Title: Caenorhabditis elegans Actin-interacting protein 1 (unc-78) [Q11176]

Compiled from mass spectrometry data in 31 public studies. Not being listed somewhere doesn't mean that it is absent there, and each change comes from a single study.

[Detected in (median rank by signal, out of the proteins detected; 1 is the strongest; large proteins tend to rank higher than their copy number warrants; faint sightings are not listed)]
• dauer larva — no. 520 of 3100 (1 study)
• young adult — no. 720 of 4900 (3 studies, 330 to 780)
• whole animal — no. 760 of 4700 (4 studies, 290 to 990)
• L4 larva — no. 750 of 3800 (2 studies, 690 to 800)
• whole organism — no. 840 of 4100 (6 studies, 660 to 1300)
• whole body — no. 970 of 4900 (10 studies, middle half 600 to 1200)
• larva — no. 890 of 3300 (1 study)
• gravid adult — no. 960 of 3400 (1 study)
• embryo — no. 1100 of 1900 (1 study)
• adult worm — no. 1200 of 2100 (1 study)
• gonad — no. 1700 of 2500 (1 study)

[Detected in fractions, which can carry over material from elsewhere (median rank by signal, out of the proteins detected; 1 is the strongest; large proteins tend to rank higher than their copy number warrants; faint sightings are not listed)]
• whole-animal lysate, soluble fraction — no. 390 of 4000 (1 study)
• whole animal, insoluble fraction — no. 690 of 3900 (1 study)

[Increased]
• added Sip1 vs no added chaperone, in insoluble fraction of lysate from non-synchronized hsp-17 deletion Caenorhabditis elegans heated at 37 °C: 7.3-fold (n=4)
• day 5 vs day 1 of adulthood, wild type, in whole adult C. elegans worms: 1.8-fold (n=4)

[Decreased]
• L3 larvae (exiting dauer) vs dauer larvae, in whole daf-2(e1370) mutant Caenorhabditis elegans larvae: 2.7-fold (n=3)